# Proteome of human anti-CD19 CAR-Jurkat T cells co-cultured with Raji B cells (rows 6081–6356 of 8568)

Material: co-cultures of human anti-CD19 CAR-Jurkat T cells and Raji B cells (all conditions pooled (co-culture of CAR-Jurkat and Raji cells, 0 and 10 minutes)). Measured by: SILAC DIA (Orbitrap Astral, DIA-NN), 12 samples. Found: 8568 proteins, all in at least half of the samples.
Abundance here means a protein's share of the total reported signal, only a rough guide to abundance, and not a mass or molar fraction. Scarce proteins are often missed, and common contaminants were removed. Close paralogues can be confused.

Lethal(3)malignant brain tumor-like protein 3 (L3MBTL3): 15 ppm; NAD-dependent protein deacetylase sirtuin-3, mitochondrial (SIRT3): 15 ppm; Leucine-rich repeat-containing protein 42 (LRRC42): 15 ppm; Transmembrane 6 superfamily member 1 (TM6SF1): 15 ppm; BTB/POZ domain-containing protein KCTD8 (KCTD8): 15 ppm; CDK5 and ABL1 enzyme substrate 2 (CABLES2): 15 ppm; Protein FAM234A (FAM234A): 15 ppm; ATPase family AAA domain-containing protein 2B (ATAD2B): 15 ppm; BTB/POZ domain-containing protein KCTD20 (KCTD20): 15 ppm.
Bromodomain adjacent to zinc finger domain protein 2B (BAZ2B): 15 ppm; Vesicle transport through interaction with t-SNAREs homolog 1A (VTI1A): 15 ppm; MIT domain-containing protein 1 (MITD1): 15 ppm; Target of Myb1 membrane trafficking protein (TOM1): 15 ppm; Band 3 anion transport protein (SLC4A1): 15 ppm; Palmitoyltransferase ZDHHC20 (ZDHHC20): 15 ppm; PDZ and LIM domain protein 7 (PDLIM7): 15 ppm; CDK2-associated and cullin domain-containing protein 1 (CACUL1): 15 ppm; Protein phosphatase 1 regulatory inhibitor subunit 16B (PPP1R16B): 15 ppm.
Probable proline--tRNA ligase, mitochondrial (PARS2): 15 ppm; Adenylate cyclase type 5 (ADCY5): 15 ppm; Mediator of RNA polymerase II transcription subunit 19 (MED19): 15 ppm; Major facilitator superfamily domain-containing protein 6 (MFSD6): 15 ppm; HMG domain-containing protein 3 (HMGXB3): 15 ppm; PR domain zinc finger protein 10 (PRDM10): 15 ppm; FGFR1 oncogene partner 2 (FGFR1OP2): 15 ppm; T-complex protein 11-like protein 1 (TCP11L1): 15 ppm; Protein EVI2B (EVI2B): 15 ppm.
Myc proto-oncogene protein (MYC): 15 ppm; Alpha-ketoglutarate-dependent dioxygenase alkB homolog 3 (ALKBH3): 15 ppm; Zinc finger protein AEBP2 (AEBP2): 15 ppm; Obscurin-like protein 1 (OBSL1): 15 ppm; Protein YIPF3 (YIPF3): 15 ppm; DnaJ homolog subfamily B member 2 (DNAJB2): 15 ppm; Intraflagellar transport protein 52 homolog (IFT52): 15 ppm; Intraflagellar transport protein 70A (IFT70A): 15 ppm; NEDD4-like E3 ubiquitin-protein ligase WWP2 (WWP2): 15 ppm.
Serine/threonine-protein kinase 25 (STK25): 15 ppm; E3 ubiquitin-protein ligase Jade-2 (JADE2): 15 ppm; Sideroflexin-4 (SFXN4): 15 ppm; Serine/threonine-protein kinase ULK1 (ULK1): 15 ppm; Cysteine-rich PDZ-binding protein (CRIPT): 15 ppm; DNA replication ATP-dependent helicase/nuclease DNA2 (DNA2): 15 ppm; Ras-related protein Rab-2B (RAB2B): 15 ppm; Beta-mannosidase (MANBA): 15 ppm; SEC14-like protein 2 (SEC14L2): 15 ppm.
Myosin-7 (MYH7): 15 ppm; Solute carrier family 35 member E1 (SLC35E1): 15 ppm; Transmembrane protein 161A (TMEM161A): 15 ppm; Ubiquitin-like protein ATG12 (ATG12): 15 ppm; CD320 antigen (CD320): 15 ppm; Mediator of RNA polymerase II transcription subunit 13-like (MED13L): 15 ppm; Tumor necrosis factor ligand superfamily member 9 (TNFSF9): 15 ppm; Zinc finger protein 644 (ZNF644): 15 ppm; FMR1-interacting protein NUFIP1 (NUFIP1): 15 ppm.
Glycylpeptide N-tetradecanoyltransferase 2 (NMT2): 14 ppm; Interferon regulatory factor 5 (IRF5): 14 ppm; Nonsense-mediated mRNA decay factor SMG7 (SMG7): 14 ppm; RUN and FYVE domain-containing protein 2 (RUFY2): 14 ppm; Zinc finger protein 654 (ZNF654): 14 ppm; Uncharacterized protein C15orf39 (C15orf39): 14 ppm; Nuclear factor of activated T-cells, cytoplasmic 4 (NFATC4): 14 ppm; Ufm1-specific protease 2 (UFSP2): 14 ppm; Tax1-binding protein 1 (TAX1BP1): 14 ppm.
Large ribosomal subunit protein eL37 (RPL37): 14 ppm; Dedicator of cytokinesis protein 9 (DOCK9): 14 ppm; KICSTOR complex protein SZT2 (SZT2): 14 ppm; Nuclear receptor-binding factor 2 (NRBF2): 14 ppm; Receptor-type tyrosine-protein phosphatase kappa (PTPRK): 14 ppm; Lysine-specific demethylase 4B (KDM4B): 14 ppm; Fas apoptotic inhibitory molecule 1 (FAIM): 14 ppm; Solute carrier family 35 member F6 (SLC35F6): 14 ppm; Kinetochore-associated protein DSN1 homolog (DSN1): 14 ppm.
H/ACA ribonucleoprotein complex non-core subunit NAF1 (NAF1): 14 ppm; Diacylglycerol kinase epsilon (DGKE): 14 ppm; Ubiquitin-associated protein 1 (UBAP1): 14 ppm; Regulatory factor X-associated protein (RFXAP): 14 ppm; 18S rRNA aminocarboxypropyltransferase (TSR3): 14 ppm; EF-hand calcium-binding domain-containing protein 7 (EFCAB7): 14 ppm; rRNA methyltransferase 2, mitochondrial (MRM2): 14 ppm; Chromodomain-helicase-DNA-binding protein 6 (CHD6): 14 ppm; Thioredoxin-interacting protein (TXNIP): 14 ppm.
H(+)/Cl(-) exchange transporter 3 (CLCN3): 14 ppm; Sestrin-2 (SESN2): 14 ppm; Protein FAM234B (FAM234B): 14 ppm; Probable inactive tRNA-specific adenosine deaminase-like protein 3 (ADAT3): 14 ppm; Disks large-associated protein 4 (DLGAP4): 14 ppm; Protein lin-9 homolog (LIN9): 14 ppm; Caskin-2 (CASKIN2): 14 ppm; Microtubule-associated protein RP/EB family member 3 (MAPRE3): 14 ppm; Centromere protein O (CENPO): 14 ppm.
BRD4-interacting chromatin-remodeling complex-associated protein-like (BICRAL): 14 ppm; Cyclin-Y (CCNY): 14 ppm; Stonin-1 (STON1): 14 ppm; Insulin-like growth factor-binding protein 2 (IGFBP2): 14 ppm; Protein PTHB1 (BBS9): 14 ppm; Ski oncogene (SKI): 14 ppm; ADP-ribosylation factor-like protein 5B (ARL5B): 14 ppm; Inositol hexakisphosphate and diphosphoinositol-pentakisphosphate kinase 1 (PPIP5K1): 14 ppm; Ninein (NIN): 14 ppm.
Tetraspanin-14 (TSPAN14): 14 ppm; Soluble calcium-activated nucleotidase 1 (CANT1): 14 ppm; Transcriptional regulator Kaiso (ZBTB33): 14 ppm; Glycoprotein endo-alpha-1,2-mannosidase (MANEA): 14 ppm; Dipeptidyl peptidase 8 (DPP8): 14 ppm; Coiled-coil domain-containing protein 77 (CCDC77): 14 ppm; Kinesin-like protein KIF18B (KIF18B): 14 ppm; Acyl-CoA dehydrogenase family member 10 (ACAD10): 14 ppm; Bisphosphoglycerate mutase (BPGM): 14 ppm.
Ubiquitin carboxyl-terminal hydrolase 37 (USP37): 14 ppm; Mpv17-like protein 2 (MPV17L2): 14 ppm; Zinc finger protein 48 (ZNF48): 14 ppm; Cytochrome c oxidase subunit 1 (MT-CO1): 14 ppm; CDGSH iron-sulfur domain-containing protein 3, mitochondrial (CISD3): 14 ppm; Phosphatidylinositol 4-kinase beta (PI4KB): 14 ppm; GDNF-inducible zinc finger protein 1 (GZF1): 14 ppm; U7 snRNA-associated Sm-like protein LSm11 (LSM11): 14 ppm; Retinitis pigmentosa 9 protein (RP9): 14 ppm.
Actin-binding LIM protein 1 (ABLIM1): 14 ppm; ARL14 effector protein (ARL14EP): 14 ppm; AP-3 complex subunit mu-2 (AP3M2): 14 ppm; E3 ubiquitin-protein ligase TRAF7 (TRAF7): 14 ppm; V-type proton ATPase 116 kDa subunit a 3 (TCIRG1): 14 ppm; ATR-interacting protein (ATRIP): 14 ppm; tRNA wybutosine-synthesizing protein 5 (TYW5): 14 ppm; Protein tyrosine phosphatase receptor type C-associated protein (PTPRCAP): 14 ppm; Fibronectin type III domain-containing protein 3B (FNDC3B): 14 ppm.
Ras association domain-containing protein 3 (RASSF3): 14 ppm; 3-hydroxy-3-methylglutaryl-coenzyme A reductase (HMGCR): 14 ppm; Succinate dehydrogenase assembly factor 4, mitochondrial (SDHAF4): 14 ppm; Pleckstrin homology domain-containing family A member 7 (PLEKHA7): 14 ppm; Apoptosis-associated speck-like protein containing a CARD (PYCARD): 14 ppm; Protein FAM135A (FAM135A): 14 ppm; Nuclear factor of activated T-cells, cytoplasmic 3 (NFATC3): 14 ppm; Corepressor interacting with RBPJ 1 (CIR1): 14 ppm; Forkhead box protein P1 (FOXP1): 14 ppm.
GPN-loop GTPase 3 (GPN3): 14 ppm; Lactadherin (MFGE8): 14 ppm; Cell adhesion molecule 4 (CADM4): 14 ppm; Coiled-coil domain-containing protein 191 (CCDC191): 14 ppm; Secretion-regulating guanine nucleotide exchange factor (SERGEF): 14 ppm; Transcription factor 20 (TCF20): 14 ppm; GTP-binding protein 8 (GTPBP8): 14 ppm; C-C chemokine receptor type 7 (CCR7): 14 ppm; Metal transporter CNNM3 (CNNM3): 14 ppm.
Protein FAM76B (FAM76B): 14 ppm; Magnesium transporter NIPA1 (NIPA1): 14 ppm; DNA repair endonuclease XPF (ERCC4): 14 ppm; TBC1 domain family member 25 (TBC1D25): 14 ppm; Mitochondrial tRNA-specific 2-thiouridylase 1 (TRMU): 14 ppm; Carbohydrate sulfotransferase 11 (CHST11): 14 ppm; E3 ubiquitin-protein ligase RNF6 (RNF6): 14 ppm; N-lysine methyltransferase SMYD2 (SMYD2): 14 ppm; Single Ig IL-1-related receptor (SIGIRR): 14 ppm.
Zinc finger C2HC domain-containing protein 1A (ZC2HC1A): 14 ppm; Costars family protein ABRACL (ABRACL): 14 ppm; Armadillo repeat-containing X-linked protein 3 (ARMCX3): 14 ppm; Ferredoxin-2, mitochondrial (FDX2): 14 ppm; Synaptojanin-1 (SYNJ1): 14 ppm; F-box only protein 21 (FBXO21): 14 ppm; SLIT-ROBO Rho GTPase-activating protein 2 (SRGAP2): 14 ppm; Armadillo-like helical domain-containing protein 3 (ARMH3): 14 ppm; Zinc finger X-chromosomal protein (ZFX): 14 ppm.
Tau-tubulin kinase 1 (TTBK1): 14 ppm; Thioredoxin-like protein 4B (TXNL4B): 14 ppm; Zinc finger protein 316 (ZNF316): 14 ppm; Protein PET117 homolog, mitochondrial (PET117): 14 ppm; DDB1- and CUL4-associated factor 15 (DCAF15): 14 ppm; Glutathione S-transferase Mu 2 (GSTM2): 14 ppm; HMG domain-containing protein 4 (HMGXB4): 14 ppm; Atypical kinase COQ8B, mitochondrial (COQ8B): 14 ppm; LisH domain-containing protein ARMC9 (ARMC9): 14 ppm.
Pannexin-1 (PANX1): 14 ppm; PHD finger protein 21A (PHF21A): 14 ppm; Uncharacterized protein C1orf122 (C1orf122): 14 ppm; Cell division cycle-associated protein 4 (CDCA4): 14 ppm; Steroid hormone receptor ERR1 (ESRRA): 14 ppm; Probable E3 ubiquitin-protein ligase HERC6 (HERC6): 14 ppm; Two pore channel protein 1 (TPCN1): 14 ppm; Dynamin-1 (DNM1): 14 ppm; Osteopetrosis-associated transmembrane protein 1 (OSTM1): 14 ppm.
Dyslexia-associated protein KIAA0319-like protein (KIAA0319L): 14 ppm; Oxidative stress-responsive serine-rich protein 1 (OSER1): 14 ppm; MAP kinase-interacting serine/threonine-protein kinase 1 (MKNK1): 14 ppm; Palmitoyltransferase ZDHHC3 (ZDHHC3): 14 ppm; Phosphatidate phosphatase LPIN1 (LPIN1): 14 ppm; Glycerol-3-phosphate acyltransferase 2, mitochondrial (GPAT2): 14 ppm; C2 domain-containing protein 3 (C2CD3): 14 ppm; tRNA (cytosine(34)-C(5))-methyltransferase, mitochondrial (NSUN3): 14 ppm; Rho GTPase-activating protein 26 (ARHGAP26): 14 ppm.
N-chimaerin (CHN1): 14 ppm; Protein FAM117A (FAM117A): 14 ppm; Bis(monoacylglycero)phosphate synthase CLN5 (CLN5): 14 ppm; Sodium/hydrogen exchanger 7 (SLC9A7): 14 ppm; NF-kappa-B inhibitor-interacting Ras-like protein 2 (NKIRAS2): 14 ppm; Mineralization regulator ANKH (ANKH): 14 ppm; CCR4-NOT transcription complex subunit 6 (CNOT6): 14 ppm; Galectin-related protein (LGALSL): 13 ppm; Protein N-terminal glutamine amidohydrolase (NTAQ1): 13 ppm.
rRNA-processing protein UTP23 homolog (UTP23): 13 ppm; Small integral membrane protein 26 (SMIM26): 13 ppm; MAU2 chromatid cohesion factor homolog (MAU2): 13 ppm; Biogenesis of lysosome-related organelles complex 1 subunit 1 (BLOC1S1): 13 ppm; ADP-ribosylation factor-like protein 13B (ARL13B): 13 ppm; Autophagy-related protein 101 (ATG101): 13 ppm; BTB/POZ domain-containing protein KCTD18 (KCTD18): 13 ppm; GTPase IMAP family member 6 (GIMAP6): 13 ppm; Acyl-coenzyme A diphosphatase FITM2 (FITM2): 13 ppm.
Docking protein 2 (DOK2): 13 ppm; Uncharacterized protein C3orf38 (C3orf38): 13 ppm; Sodium-dependent multivitamin transporter (SLC5A6): 13 ppm; Pogo transposable element with KRAB domain (POGK): 13 ppm; Protein DOP1B (DOP1B): 13 ppm; Biogenesis of lysosome-related organelles complex 1 subunit 4 (BLOC1S4): 13 ppm; Glutathione S-transferase 3, mitochondrial (MGST3): 13 ppm; KICSTOR complex protein ITFG2 (ITFG2): 13 ppm; Magnesium transporter MRS2 homolog, mitochondrial (MRS2): 13 ppm.
Centrosome and spindle pole-associated protein 1 (CSPP1): 13 ppm; Disheveled-associated activator of morphogenesis 1 (DAAM1): 13 ppm; Breast cancer metastasis-suppressor 1 (BRMS1): 13 ppm; Mesoderm induction early response protein 3 (MIER3): 13 ppm; tRNA wybutosine-synthesizing protein 4 (LCMT2): 13 ppm; Exonuclease 1 (EXO1): 13 ppm; Target of rapamycin complex 2 subunit MAPKAP1 (MAPKAP1): 13 ppm; Zinc finger and BTB domain-containing protein 40 (ZBTB40): 13 ppm; Coiled-coil domain-containing protein 138 (CCDC138): 13 ppm.
Protein PRR14L (PRR14L): 13 ppm; Securin (PTTG1): 13 ppm; Ribonucleoprotein PTB-binding 2 (RAVER2): 13 ppm; Iron-sulfur cluster assembly 1 homolog, mitochondrial (ISCA1): 13 ppm; PR domain zinc finger protein 15 (PRDM15): 13 ppm; SID1 transmembrane family member 2 (SIDT2): 13 ppm; Glycosyltransferase 8 domain-containing protein 1 (GLT8D1): 13 ppm; Transmembrane protein 177 (TMEM177): 13 ppm; 5'-nucleotidase domain-containing protein 3 (NT5DC3): 13 ppm.
PHD finger protein 19 (PHF19): 13 ppm; Lysosomal dipeptide transporter MFSD1 (MFSD1): 13 ppm; Solute carrier family 2, facilitated glucose transporter member 3 (SLC2A3): 13 ppm; Polyhomeotic-like protein 1 (PHC1): 13 ppm; Cytohesin-3 (CYTH3): 13 ppm; Upstream-binding protein 1 (UBP1): 13 ppm; E3 ubiquitin-protein ligase RNF149 (RNF149): 13 ppm; Ras-related protein Rab-12 (RAB12): 13 ppm; Peroxisomal membrane protein 2 (PXMP2): 13 ppm.
Sorting nexin-30 (SNX30): 13 ppm; Leucine-rich repeat-containing protein 28 (LRRC28): 13 ppm; BBSome complex member BBS2 (BBS2): 13 ppm; Uncharacterized protein C6orf47 (C6orf47): 13 ppm; GAS2-like protein 1 (GAS2L1): 13 ppm; Metallo-beta-lactamase domain-containing protein 1 (MBLAC1): 13 ppm; Mitochondrial nucleoid-associated protein 1 (MTNAP1): 13 ppm; Brain mitochondrial carrier protein 1 (SLC25A14): 13 ppm; Centrosomal AT-AC splicing factor (CENATAC): 13 ppm.
Dehydrogenase/reductase SDR family member 13 (DHRS13): 13 ppm; Cyclin-dependent kinase 16 (CDK16): 13 ppm; Metaxin-3 (MTX3): 13 ppm; Serine protease inhibitor Kazal-type 5 (SPINK5): 13 ppm; 1-acyl-sn-glycerol-3-phosphate acyltransferase gamma (AGPAT3): 13 ppm; Zinc finger FYVE domain-containing protein 1 (ZFYVE1): 13 ppm; Protein KHNYN (KHNYN): 13 ppm; Arginine-glutamic acid dipeptide repeats protein (RERE): 13 ppm; Potassium voltage-gated channel subfamily KQT member 5 (KCNQ5): 13 ppm.
Arylsulfatase A (ARSA): 13 ppm; Mitochondrial peptide methionine sulfoxide reductase (MSRA): 13 ppm; F-box only protein 28 (FBXO28): 13 ppm; Mitochondrial assembly of ribosomal large subunit protein 1 (MALSU1): 13 ppm; Vesicle-trafficking protein SEC22a (SEC22A): 13 ppm; UPF0711 protein C18orf21 (C18orf21): 13 ppm; COMM domain-containing protein 1 (COMMD1): 13 ppm; HAUS augmin-like complex subunit 8 (HAUS8): 13 ppm; Annexin A3 (ANXA3): 13 ppm.
ETS-related transcription factor Elf-2 (ELF2): 13 ppm; Guanine nucleotide exchange factor C9orf72 (C9orf72): 13 ppm; Transmembrane and coiled-coil domain-containing protein 6 (TMCO6): 13 ppm; Molybdate-anion transporter (MFSD5): 13 ppm; E3 ubiquitin-protein ligase RNF167 (RNF167): 13 ppm; Protein argonaute-3 (AGO3): 13 ppm.